**CA3 – Carbonic anhydrase 3 in Cavia porcellus**

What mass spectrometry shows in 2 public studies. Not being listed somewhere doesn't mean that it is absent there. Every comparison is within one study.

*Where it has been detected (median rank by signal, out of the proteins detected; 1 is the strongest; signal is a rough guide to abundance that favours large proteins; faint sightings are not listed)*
  cochlea	#8 of 1300 (1 study)
  sclera	#540 of 6100 (1 study)
  choroid	#1600 of 6700 (1 study)
  retina	#2400 of 6600 (1 study)